## PPM1D (Protein phosphatase 1D), Homo sapiens

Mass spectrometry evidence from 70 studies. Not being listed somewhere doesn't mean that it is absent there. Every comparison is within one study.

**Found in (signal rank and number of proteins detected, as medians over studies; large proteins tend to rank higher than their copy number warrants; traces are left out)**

  D283 Med cells | rank 3000 of 9600 (1 study)
  U2OS cells | rank 2900 of 7700 (6 studies, 1400 to 6000)
  MAST109 cells | rank 3200 of 8700 (1 study)
  CD4+ T cells | rank 3100 of 7700 (1 study)
  Flp-In T-REx 293 cells | rank 3600 of 8300 (1 study)
  MCF7 and T47D cells | rank 3500 of 7400 (1 study)
  MCF7 cells | rank 3400 of 6900 (12 studies, middle half 3100 to 3800)
  iPSC-derived cardiomyocytes | rank 3800 of 6000 (1 study)
  NCI-H660 cells | rank 4900 of 9500 (1 study)
  KCNR cells | rank 4700 of 8700 (1 study)
  Mast97 cells | rank 4800 of 8700 (1 study)
  Jurkat cells | rank 4600 of 7700 (1 study)
  HCT116 cells | rank 4700 of 7600 (6 studies, 4200 to 6400)
  HEK293 cells | rank 4900 of 7900 (2 studies, 4700 to 5100)
  Huh7 cells | rank 4800 of 7200 (1 study)
  induced pluripotent stem cells | rank 5100 of 7900 (3 studies, 5000 to 5600)
  SH-SY5Y cells | rank 5400 of 8700 (1 study)
  NALM-6 cells | rank 5400 of 8100 (1 study)
  MM.1S cells | rank 5600 of 8300 (1 study)
  lung endothelial cells | rank 5800 of 8500 (1 study)
  Merkel cell carcinoma xenograft tumor (Homo sapiens with Mus musculus) | rank 7000 of 11000 (1 study)

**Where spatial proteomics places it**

  chromatin | U2OS cells
  nucleus | NCI-H727 cells, HEK293 cells
  nucleus, including nucleolus | HCC827 cells, MCF7 cells
  nucleus, including speckles | NCI-H322 cells, U251 cells

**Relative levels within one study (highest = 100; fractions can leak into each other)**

  MCF7 cells 100, LCC2 cells 87, HCC1954 cells 34, HCC70 cells 34, down to BT-549 cells 25
  MCF7 cells 100, CAL-51 cells 24, HCC1143 cells 19, HCC38 cells 18, down to BT-20 cells 14

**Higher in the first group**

  CR-1-31-B (10 nM, 36 h) vs DMSO, in human A375 melanoma cells: quantified only in A375 CR-1-31-B (n=4)
  NS1 G184R vs NS1 G184 virus (dsRNA-binding mutant, F103/M106 background), in human A549 cells: quantified only in dsRBD mutant FM G184R (n=6)
  covalent PIN1 inhibitor CL71 vs DMSO, in cultured human cells: 1.3× (n=2)
  polychromatophilic stage vs late basophilic stage, in FACS-sorted erythroid cells from in vitro differentiation of human CD34+ hematopoietic stem and progenitor cells: 1.6× (n=4)
  hypoxia (1% O2, 1 week) vs normoxia (21% O2), in human HEK293 wild-type cells: 2× (n=3)
  chronic heat stress 39 °C for 1 day vs 37 °C, wild type, in human HEK293T cells: 3.3× (n=3)
  chronic heat stress 39 °C for 4 days vs 37 °C, wild type, in human HEK293T cells: 1.9× (n=3)
  chronic heat stress 39 °C for 4 days vs 37 °C, Hsp90α knockout, in human HEK293T cells: 1.7× (n=3)
  chronic heat stress 39 °C for 4 days vs 37 °C, Hsp90β knockout, in human HEK293T cells: 1.6× (n=3)
  MG132 vs DMSO in complete medium, in human HEK293T cells: 1.5× (n=4)
  MG132 vs DMSO in cysteine-free medium, in human HEK293T cells: 2.4× (n=4)
  narciclasine (24 h) vs DMSO, in human HMC3 microglial cells: 2.5× (n=3)
  elesclomol with CuCl2 vs vehicle (DMSO), in human HT-1080 fibrosarcoma cells: 1.5× (n=3)
  DMAG-17 (3 days) vs untreated, in proliferative early-passage human IMR90 lung fibroblasts: 1.8× (n=3)
  hydrogen peroxide (2 h, lysed 24 h later) vs untreated, in proliferative early-passage human IMR90 lung fibroblasts: 2.1× (n=3)
  8 uM Bortezomib (4 h) vs untreated, proliferative cells, in human IMR90 lung fibroblasts: 2.4× (n=4)
  8 uM Bortezomib (4 h) vs untreated, senescent cells, in human IMR90 lung fibroblasts: 2.5× (n=4)
  Torin vs untreated, in quintuple ER-phagy receptor knockout, in day-12 induced neurons derived from human H9 embryonic stem cells: 1.3× (n=3)
  iPSC 201B7 vs parental dermal fibroblasts, in human induced pluripotent stem cells 201B7 vs human dermal fibroblasts HDF1388 in culture: quantified only in iPSC (n=3)
  day 3 of neuronal differentiation vs undifferentiated iPSCs, in human KOLF2.1J iPSCs differentiated into neurons in culture: 1.6× (n=5)
  100 nM CG-428 (2 h) vs DMSO, in human KM-12 colorectal cancer cells: 1.6× (n=3)
  large cell neuroendocrine carcinoma vs adenocarcinoma, in early-stage non-small cell lung cancer tumours: 1.4× (n=10)
  talazoparib (50 nM, 48 h) vs DMSO, in human MEL202 uveal melanoma cells with SF3B1 R625G mutation: 1.7× (n=3)
  tRNALeu(TAA) transfection vs no tRNA, both with 100 nM camptothecin, in human TOV-112D ovarian cancer cells treated with transfection reagent: 2× (n=3)
  H2O2 (60 min) vs untreated, in chromatin fraction of human U2OS cells: 1.6× (n=4)

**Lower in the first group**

  EBV infection (28 days) vs uninfected, in primary B cells isolated from human peripheral blood and cultured: 1.6× (n=3)
  COX6B1 knockout vs wild type, in human HEK293 cells: quantified only in Wild type (n=3)
  10 µM DUBTAC A1 (48 h) vs DMSO, in human Huh7 cells: 1.6× (n=3)
  day 11 of differentiation vs day 0 iPSCs, in human Ff-I01 iPSCs differentiated into hepatocyte-like cells in 2D culture: 1.8× (n=3)
  day 13 of differentiation vs day 0 iPSCs, in human Ff-I01 iPSCs differentiated into hepatocyte-like cells in 2D culture: 2.3× (n=3)
  day 17 of differentiation vs day 0 iPSCs, in human Ff-I01 iPSCs differentiated into hepatocyte-like cells in 2D culture: 3.6× (n=2)
  day 21 of differentiation vs day 0 iPSCs, in human Ff-I01 iPSCs differentiated into hepatocyte-like cells in 2D culture: 3.4× (n=3)
  compound T (48 h) vs DMSO, in human LNCaP cells: 1.8× (n=3)
  doxycycline-induced CDS2 knockout vs DMSO vehicle, in human OMM2.5 uveal melanoma cells expressing Cas9 with a doxycycline-inducible CDS2 sgRNA: 1.7× (n=3)
  compound T (48 h) vs DMSO, in human PC3 cells: 1.9× (n=3)
  hypoxia vs normoxia, both at pH 6.4, in human SW1222 colorectal cancer cells: 4.1× (n=3)
  acidic pH 6.4 vs pH 7.4, both in hypoxia, in human SW1222 colorectal cancer cells: 2.4× (n=3)

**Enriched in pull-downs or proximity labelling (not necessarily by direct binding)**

  FLAG-PPM1D-C pull-down vs mock control pull-down, in anti-FLAG pull-downs from human HEK293T cells treated with MG132: 600× (n=3)
  TurboID-TAp53β pull-down vs TurboID alone, in streptavidin pull-downs from human U2OS Flp-In T-REx cells expressing TurboID fusions, induced with tetracycline for 24 h: quantified only in TAp53β (n=3)

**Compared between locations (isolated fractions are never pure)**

  nucleus vs whole cell input, in human neural stem cells: 2.3× higher (n=4)

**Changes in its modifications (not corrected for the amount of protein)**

  T529 phosphorylation (O15297): copanlisib (24 h) vs vehicle control (24 h), in human pancreatic ductal adenocarcinoma cells: 1.7× lower (n=3)